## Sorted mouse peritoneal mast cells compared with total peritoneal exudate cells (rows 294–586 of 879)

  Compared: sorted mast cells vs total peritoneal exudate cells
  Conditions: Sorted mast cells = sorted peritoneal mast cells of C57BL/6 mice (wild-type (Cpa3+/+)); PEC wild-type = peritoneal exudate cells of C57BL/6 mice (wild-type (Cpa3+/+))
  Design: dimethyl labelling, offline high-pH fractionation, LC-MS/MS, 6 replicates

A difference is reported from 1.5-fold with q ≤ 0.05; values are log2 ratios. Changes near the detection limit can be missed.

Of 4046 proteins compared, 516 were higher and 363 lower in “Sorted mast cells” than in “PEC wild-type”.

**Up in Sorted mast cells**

| Gene | Name | Log2 ratio |
| --- | --- | --- |
| Fcer1g | High affinity immunoglobulin epsilon receptor subunit gamma | +2.3 |
| Adcy7 | Adenylate cyclase type 7 | +2.3 |
| Mindy2 | Ubiquitin carboxyl-terminal hydrolase MINDY-2 | +2.3 |
| Abr | Active breakpoint cluster region-related protein | +2.3 |
| Serpina1b | Alpha-1-antitrypsin 1-2 | +2.2 |
| Ddah2 | Putative hydrolase DDAH2 | +2.2 |
| P2rx4 | P2X purinoceptor 4 | +2.2 |
| Kyat3 | Kynurenine--oxoglutarate transaminase 3 | +2.2 |
| Dgkz | Diacylglycerol kinase zeta | +2.2 |
| Serpina3k | Serine protease inhibitor A3K | +2.2 |
| Galnt1 | Polypeptide N-acetylgalactosaminyltransferase 1 | +2.2 |
| Arfgap3 | ADP-ribosylation factor GTPase-activating protein 3 | +2.2 |
| Dpysl2 | Dihydropyrimidinase-related protein 2 | +2.2 |
| Vcl | Vinculin | +2.2 |
| Inpp5d | Phosphatidylinositol 3,4,5-trisphosphate 5-phosphatase 1 | +2.2 |
| Inpp5b | Type II inositol 1,4,5-trisphosphate 5-phosphatase | +2.1 |
| Decr1 | 2,4-dienoyl-CoA reductase [(3E)-enoyl-CoA-producing], mitochondrial | +2.1 |
| Renbp | N-acylglucosamine 2-epimerase | +2.1 |
| Rab32 | Ras-related protein Rab-32 | +2.1 |
| Rdh11 | Retinol dehydrogenase 11 | +2.1 |
| Mug1 | Murinoglobulin-1 | +2.1 |
| Cdk6 | Cyclin-dependent kinase 6 | +2.0 |
| Unc13d | Protein unc-13 homolog D | +2.0 |
| Lamp1 | Lysosome-associated membrane glycoprotein 1 | +2.0 |
| Sord | Sorbitol dehydrogenase | +2.0 |
| Fyn | Tyrosine-protein kinase Fyn | +2.0 |
| Tex264 | Testis-expressed protein 264 homolog | +2.0 |
| Blmh | Bleomycin hydrolase | +2.0 |
| Irag2 | Inositol 1,4,5-triphosphate receptor associated 2 | +2.0 |
| Pex14 | Peroxisomal membrane protein PEX14 | +1.9 |
| Sod1 | Superoxide dismutase [Cu-Zn] | +1.9 |
| Appl1 | DCC-interacting protein 13-alpha | +1.9 |
| Pfkm | ATP-dependent 6-phosphofructokinase, muscle type | +1.9 |
| Zdhhc20 | Palmitoyltransferase ZDHHC20 | +1.9 |
| Cmc4 | Cx9C motif-containing protein 4 | +1.9 |
| Vim | Vimentin | +1.9 |
| Sirt2 | NAD-dependent protein deacetylase sirtuin-2 | +1.9 |
| Itpr3 | Inositol 1,4,5-trisphosphate-gated calcium channel ITPR3 | +1.9 |
| Fech | Ferrochelatase, mitochondrial | +1.9 |
| Esyt1 | Extended synaptotagmin-1 | +1.9 |
| Ilvbl | 2-hydroxyacyl-CoA lyase 2 | +1.9 |
| Gfpt1 | Glutamine--fructose-6-phosphate aminotransferase [isomerizing] 1 | +1.9 |
| Ptpn2 | Tyrosine-protein phosphatase non-receptor type 2 | +1.8 |
| Plec | Plectin | +1.8 |
| Hk1 | Hexokinase-1 | +1.8 |
| Uap1l1 | UDP-N-acetylhexosamine pyrophosphorylase-like protein 1 | +1.8 |
| Slc2a6 | Solute carrier family 2, facilitated glucose transporter member 6 | +1.8 |
| Ldha | L-lactate dehydrogenase A chain | +1.8 |
| Ahnak2 |  | +1.8 |
| Nipsnap2 | Protein NipSnap homolog 2 | +1.8 |
| Stim1 | Stromal interaction molecule 1 | +1.8 |
| Rab3d | Ras-related protein Rab-3D | +1.8 |
| Bcap31 | B-cell receptor-associated protein 31 | +1.7 |
| Naprt | Nicotinate phosphoribosyltransferase | +1.7 |
| Golim4 | Golgi integral membrane protein 4 | +1.7 |
| Gnas | Guanine nucleotide-binding protein G(s) subunit alpha isoforms short | +1.7 |
| Gpx4 | Phospholipid hydroperoxide glutathione peroxidase GPX4 | +1.7 |
| Hibadh | 3-hydroxyisobutyrate dehydrogenase, mitochondrial | +1.7 |
| Tmem192 | Transmembrane protein 192 | +1.7 |
| Agps | Alkyldihydroxyacetonephosphate synthase, peroxisomal | +1.7 |
| Gyg1 | Glycogenin-1 | +1.7 |
| Hadh | Hydroxyacyl-coenzyme A dehydrogenase, mitochondrial | +1.7 |
| Gsn | Gelsolin | +1.7 |
| Scamp1 | Secretory carrier-associated membrane protein 1 | +1.7 |
| Septin9 | Septin-9 | +1.7 |
| Papss1 | Bifunctional 3'-phosphoadenosine 5'-phosphosulfate synthase 1 | +1.7 |
| Ptpn7 | Tyrosine-protein phosphatase non-receptor type 7 | +1.7 |
| Sypl1 | Synaptophysin-like protein 1 | +1.7 |
| Fn3krp | Ketosamine-3-kinase | +1.7 |
| Pctp | Phosphatidylcholine transfer protein | +1.6 |
| Slc25a11 | Mitochondrial 2-oxoglutarate/malate carrier protein | +1.6 |
| Apmap | Adipocyte plasma membrane-associated protein | +1.6 |
| Alox5 | Polyunsaturated fatty acid 5-lipoxygenase | +1.6 |
| Arhgap9 | Rho GTPase activating protein 9 | +1.6 |
| Pip4p1 | Type 1 phosphatidylinositol 4,5-bisphosphate 4-phosphatase | +1.6 |
| Atp2a3 | Sarcoplasmic/endoplasmic reticulum calcium ATPase 3 | +1.6 |
| Sptlc2 | Serine palmitoyltransferase 2 | +1.6 |
| Anxa6 | Annexin A6 | +1.6 |
| Galns | N-acetylgalactosamine-6-sulfatase | +1.6 |
| Gdi1 | Rab GDP dissociation inhibitor alpha | +1.6 |
| Prdx3 | Thioredoxin-dependent peroxide reductase, mitochondrial | +1.6 |
| Iqgap1 | Ras GTPase-activating-like protein IQGAP1 | +1.6 |
| Septin2 | Septin-2 | +1.6 |
| Oga | Protein O-GlcNAcase | +1.5 |
| Abcd1 | ATP-binding cassette sub-family D member 1 | +1.5 |
| Gcc1 | GRIP and coiled-coil domain-containing protein 1 | +1.5 |
| Sfxn2 | Sideroflexin-2 | +1.5 |
| Hspa13 | Heat shock 70 kDa protein 13 | +1.5 |
| Sqstm1 | Sequestosome-1 | +1.5 |
| Mcm3 | DNA replication licensing factor MCM3 | +1.5 |
| Serpinb6 | Serpin B6 | +1.5 |
| Atl3 | Atlastin-3 | +1.5 |
| Rtn4 | Reticulon-4 | +1.5 |
| Aamdc | Mth938 domain-containing protein | +1.5 |
| Serpinc1 | Antithrombin-III | +1.5 |
| Bsg | Basigin | +1.5 |
| Slmap | Sarcolemmal membrane-associated protein | +1.4 |
| Pgam1 | Phosphoglycerate mutase 1 | +1.4 |
| Grap2 | GRB2-related adaptor protein 2 | +1.4 |
| Hsd17b11 | Estradiol 17-beta-dehydrogenase 11 | +1.4 |
| Septin11 | Septin-11 | +1.4 |
| Cnbp | CCHC-type zinc finger nucleic acid binding protein | +1.4 |
| Tax1bp1 | Tax1-binding protein 1 homolog | +1.4 |
| Tbc1d1 | TBC1 domain family member 1 | +1.4 |
| Cds2 | Phosphatidate cytidylyltransferase 2 | +1.4 |
| Eea1 | Early endosome antigen 1 | +1.4 |
| Nagk | N-acetyl-D-glucosamine kinase | +1.4 |
| Plbd2 | Putative phospholipase B-like 2 | +1.4 |
| Serpinb9 | Leukocyte elastase inhibitor | +1.4 |
| Ptpra | Receptor-type tyrosine-protein phosphatase alpha | +1.4 |
| Rab10 | Ras-related protein Rab-10 | +1.4 |
| Ncstn | Nicastrin | +1.4 |
| Anxa5 | Annexin A5 | +1.4 |
| Qdpr | Dihydropteridine reductase | +1.4 |
| Mlec | Malectin | +1.4 |
| Hspa4l | Heat shock 70 kDa protein 4L | +1.4 |
| Nmral1 | NmrA-like family domain-containing protein 1 | +1.3 |
| Itprid2 | Protein ITPRID2 | +1.3 |
| Abhd17b | Alpha/beta hydrolase domain-containing protein 17B | +1.3 |
| Nampt | Nicotinamide phosphoribosyltransferase | +1.3 |
| Man2b2 | Epididymis-specific alpha-mannosidase | +1.3 |
| Psmb7 | Proteasome subunit beta type-7 | +1.3 |
| Lamtor2 | Ragulator complex protein LAMTOR2 | +1.3 |
| Rcn1 | Reticulocalbin-1 | +1.3 |
| Dnajc11 | DnaJ homolog subfamily C member 11 | +1.3 |
| Ywhab | 14-3-3 protein beta/alpha | +1.3 |
| Npc2 | NPC intracellular cholesterol transporter 2 | +1.3 |
| Anxa11 | Annexin A11 | +1.3 |
| Por | NADPH--cytochrome P450 reductase | +1.3 |
| Rabep1 | Rab GTPase-binding effector protein 1 | +1.3 |
| Flot2 | Flotillin-2 | +1.3 |
| Mydgf | Myeloid-derived growth factor | +1.3 |
| Prxl2a | Peroxiredoxin-like 2A | +1.2 |
| Rraga/Rragb | Ras-related GTP-binding protein A | +1.2 |
| Sntb2 | Beta-2-syntrophin | +1.2 |
| Manba | Beta-mannosidase | +1.2 |
| Tpi1 | Triosephosphate isomerase | +1.2 |
| Galk2 | N-acetylgalactosamine kinase | +1.2 |
| Bst2 | Bone marrow stromal antigen 2 | +1.2 |
| Mfn2 | Mitofusin-2 | +1.2 |
| Lamtor1 | Ragulator complex protein LAMTOR1 | +1.2 |
| Rab31 | Ras-related protein Rab-31 | +1.2 |
| Pebp1 | Phosphatidylethanolamine-binding protein 1 | +1.2 |
| Mboat7 | Membrane-bound acylglycerophosphatidylinositol O-acyltransferase MBOAT7 | +1.2 |
| Asl | Argininosuccinate lyase | +1.2 |
| Dhdh | Trans-1,2-dihydrobenzene-1,2-diol dehydrogenase | +1.2 |

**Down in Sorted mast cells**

| Gene | Protein | Log2 ratio |
| --- | --- | --- |
| Epn1 | Epsin-1 | -1.3 |
| Kynu | Kynureninase | -1.3 |
| Ccdc12 | Coiled-coil domain-containing protein 12 | -1.3 |
| Ckap4 | Cytoskeleton-associated protein 4 | -1.3 |
| Rpl38 | Large ribosomal subunit protein eL38 | -1.3 |
| Actr2 | Actin-related protein 2 | -1.3 |
| Bin2 | Bridging integrator 2 | -1.3 |
| Xdh | Xanthine dehydrogenase/oxidase | -1.3 |
| Sash3 | SAM and SH3 domain-containing protein 3 | -1.3 |
| Mecp2 | Methyl-CpG-binding protein 2 | -1.3 |
| Mpp1 | 55 kDa erythrocyte membrane protein | -1.3 |
| Tuba4a | Tubulin alpha-4A chain | -1.3 |
| Samhd1 | Deoxynucleoside triphosphate triphosphohydrolase SAMHD1 | -1.3 |
| Ybx1 | Y-box-binding protein 1 | -1.3 |
| Itga6 | Integrin alpha-6 | -1.3 |
| Sh3bgrl3 | SH3 domain-binding glutamic acid-rich-like protein 3 | -1.3 |
| Hpcal1/Hpca | Hippocalcin-like protein 1 | -1.3 |
| Tmco1 | Calcium load-activated calcium channel | -1.2 |
| Rpl23 | Large ribosomal subunit protein uL14 | -1.2 |
| Gar1 | H/ACA ribonucleoprotein complex subunit 1 | -1.2 |
| Apobr | Apolipoprotein B receptor | -1.2 |
| Fbl | rRNA 2'-O-methyltransferase fibrillarin | -1.2 |
| Card9 | Caspase recruitment domain-containing protein 9 | -1.2 |
| Rpl31 | Large ribosomal subunit protein eL31 | -1.2 |
| Ncl | Nucleolin | -1.2 |
| Arpc1b | Actin-related protein 2/3 complex subunit 1B | -1.2 |
| Abca9 | ATP-binding cassette sub-family A member 9 | -1.2 |
| Rpl14 | Large ribosomal subunit protein eL14 | -1.2 |
| Icam2 | Intercellular adhesion molecule 2 | -1.2 |
| Stom | Stomatin | -1.2 |
| Gm20425 |  | -1.2 |
| Srp68 | Signal recognition particle subunit SRP68 | -1.2 |
| Pnp | Purine nucleoside phosphorylase | -1.2 |
| Tspan14 | Tetraspanin-14 | -1.2 |
| Rpl18a | Large ribosomal subunit protein eL20 | -1.2 |
| Parp1 | Poly [ADP-ribose] polymerase 1 | -1.2 |
| Poldip3 | Polymerase delta-interacting protein 3 | -1.2 |
| Irak4 | Interleukin-1 receptor-associated kinase 4 | -1.2 |
| Rcsd1 | CapZ-interacting protein | -1.2 |
| Snu13 | NHP2-like protein 1 | -1.2 |
| Ncf4 | Neutrophil cytosol factor 4 | -1.2 |
| Sqor | Sulfide:quinone oxidoreductase, mitochondrial | -1.2 |
| Arpc4 | Actin-related protein 2/3 complex subunit 4 | -1.2 |
| Scpep1 | Retinoid-inducible serine carboxypeptidase | -1.2 |
| Pde2a | cGMP-dependent 3',5'-cyclic phosphodiesterase | -1.2 |
| Arpc5l | Actin-related protein 2/3 complex subunit 5-like protein | -1.1 |
| Dusp3 | Dual specificity protein phosphatase 3 | -1.1 |
| Nckap1l | Nck-associated protein 1-like | -1.1 |
| Arpc3 | Actin-related protein 2/3 complex subunit 3 | -1.1 |
| Tpm2 | Tropomyosin beta chain | -1.1 |
| Sh3glb1 | Endophilin-B1 | -1.1 |
| Cfl1 | Cofilin-1 | -1.1 |
| Rab11fip5 | Rab11 family-interacting protein 5 | -1.1 |
| Dnttip2 | Deoxynucleotidyltransferase terminal-interacting protein 2 | -1.1 |
| Chmp4b | Charged multivesicular body protein 4b | -1.1 |
| Cd79b | B-cell antigen receptor complex-associated protein beta chain | -1.1 |
| Pgap1 | GPI inositol-deacylase | -1.1 |
| Ctsd | Cathepsin D | -1.1 |
| Ncf2 | Neutrophil cytosol factor 2 | -1.1 |
| Pml | Protein PML | -1.1 |
| Mrto4 | mRNA turnover protein 4 homolog | -1.1 |
| Elmo2 | Engulfment and cell motility protein 2 | -1.1 |
| Sh3gl1 | Endophilin-A2 | -1.1 |
| Ifi30 | Gamma-interferon-inducible lysosomal thiol reductase | -1.1 |
| Nop56 | Nucleolar protein 56 | -1.1 |
| H2-Aa | H-2 class II histocompatibility antigen, A-U alpha chain | -1.1 |
| Add3 | Gamma-adducin | -1.1 |
| Hal | Histidine ammonia-lyase | -1.1 |
| Gbp3 | Guanylate-binding protein 3 | -1.1 |
| Apex1 | DNA repair nuclease/redox regulator APEX1 | -1.1 |
| Pon2 | Serum paraoxonase/arylesterase 2 | -1.1 |
| Hnrnpa2b1 | Heterogeneous nuclear ribonucleoproteins A2/B1 | -1.1 |
| Gbp2b | Guanylate binding protein 1 | -1.1 |
| Lactb2 | Endoribonuclease LACTB2 | -1.1 |
| Hdlbp | Vigilin | -1.1 |
| Rpl34 | Large ribosomal subunit protein eL34 | -1.1 |
| Prdx5 | Peroxiredoxin-5, mitochondrial | -1.1 |
| Ifi205b | Interferon-activable protein 205-B | -1.1 |
| Dbt | Lipoamide acyltransferase component of branched-chain alpha-keto acid dehydrogenase complex, mitochondrial | -1.0 |
| Prps2 | Ribose-phosphate pyrophosphokinase 2 | -1.0 |
| Ifi204 |  | -1.0 |
| Itsn1 | Intersectin-1 | -1.0 |
| Atp2a1 | Sarcoplasmic/endoplasmic reticulum calcium ATPase 1 | -1.0 |
| Myof | Myoferlin | -1.0 |
| Plxdc2 | Plexin domain-containing protein 2 | -1.0 |
| Smndc1 | Survival of motor neuron-related-splicing factor 30 | -1.0 |
| Acot9/Acot10 | Acyl-coenzyme A thioesterase 9, mitochondrial | -1.0 |
| Ppp1r10 | Serine/threonine-protein phosphatase 1 regulatory subunit 10 | -1.0 |
| Actr3 | Actin-related protein 3 | -1.0 |
| Eps8 | Epidermal growth factor receptor kinase substrate 8 | -1.0 |
| Calu | Calumenin | -1.0 |
| Ptgs1 | Prostaglandin G/H synthase 1 | -1.0 |
| Thbs1 | Thrombospondin-1 | -1.0 |
| Tpm4 | Tropomyosin alpha-4 chain | -1.0 |
| Clic4 | Chloride intracellular channel protein 4 | -1.0 |
| Arhgap17 | Rho GTPase-activating protein 17 | -1.0 |
| Dbnl | Drebrin-like protein | -1.0 |
| Stk10 | Serine/threonine-protein kinase 10 | -1.0 |
| Snx2 | Sorting nexin-2 | -1.0 |
| Sp100 | Nuclear autoantigen Sp-100 | -1.0 |
| Dab2 | Disabled homolog 2 | -1.0 |
| Scaf11 | SR-related CTD-associated factor 11 | -1.0 |
| Palm | Paralemmin-1 | -1.0 |
| Wnk1 | Serine/threonine-protein kinase WNK1 | -1.0 |
| Cd37 | Leukocyte antigen CD37 | -1.0 |
| Emilin2 | EMILIN-2 | -1.0 |
| Cbx3 | Chromobox protein homolog 3 | -1.0 |
| Nherf2 | Na(+)/H(+) exchange regulatory cofactor NHE-RF2 | -1.0 |
| Exosc7 | Exosome complex exonuclease RRP42 | -1.0 |
| Snx5 | Sorting nexin-5 | -1.0 |
| Gtpbp4 | GTP-binding protein 4 | -0.9 |
| Pum3 | Pumilio homolog 3 | -0.9 |
| Twf1 | Twinfilin-1 | -0.9 |
| Dok2 | Docking protein 2 | -0.9 |
| Nop2 | 28S rRNA (cytosine-C(5))-methyltransferase | -0.9 |
| Eif5 | Eukaryotic translation initiation factor 5 | -0.9 |
| Traf3ip3 | TRAF3-interacting JNK-activating modulator | -0.9 |
| Mia2 | Melanoma inhibitory activity protein 2 | -0.9 |
| Wdfy4 | WD repeat- and FYVE domain-containing protein 4 | -0.9 |
| Brk1 | Protein BRICK1 | -0.9 |
| FAM120A | Constitutive coactivator of PPAR-gamma-like protein 1 | -0.9 |
| Myl12b/Myl9 | Myosin regulatory light chain 12B | -0.9 |
| Dbi | Acyl-CoA-binding protein | -0.9 |
| Efhd2 | EF-hand domain-containing protein D2 | -0.9 |
| Mtco2 | Cytochrome c oxidase subunit 2 | -0.9 |
| Sephs1 | Selenide, water dikinase 1 | -0.9 |
| Zc3h4 | Zinc finger CCCH domain-containing protein 4 | -0.9 |
| Ctsz | Cathepsin Z | -0.9 |
| H2-DMb1 | Class II histocompatibility antigen, M beta 1 chain | -0.9 |
| Hnrnpu | Heterogeneous nuclear ribonucleoprotein U | -0.9 |
| Smpdl3a | Cyclic GMP-AMP phosphodiesterase SMPDL3A | -0.9 |
| Fmnl1 | Formin-like protein 1 | -0.9 |
| Bri3bp | BRI3-binding protein | -0.9 |
| Map2k1 | Dual specificity mitogen-activated protein kinase kinase 1 | -0.9 |
| Dync1li2 | Cytoplasmic dynein 1 light intermediate chain 2 | -0.9 |
| Glg1 | Golgi apparatus protein 1 | -0.9 |
| G6pdx | Glucose-6-phosphate 1-dehydrogenase X | -0.9 |
| Acsf2 | Medium-chain acyl-CoA ligase ACSF2, mitochondrial | -0.9 |
| Lrp1 | Prolow-density lipoprotein receptor-related protein 1 | -0.9 |
| Exosc1 | Exosome complex component CSL4 | -0.9 |
| Tppp3 | Tubulin polymerization-promoting protein family member 3 | -0.8 |
| Plcg2 | 1-phosphatidylinositol 4,5-bisphosphate phosphodiesterase gamma-2 | -0.8 |
| Ezr | Ezrin | -0.8 |
| Myh4 | Myosin-4 | -0.8 |
| Ddx39a | ATP-dependent RNA helicase DDX39A | -0.8 |
| Hnrnpab | Heterogeneous nuclear ribonucleoprotein A/B | -0.8 |
| Tfam | Transcription factor A, mitochondrial | -0.8 |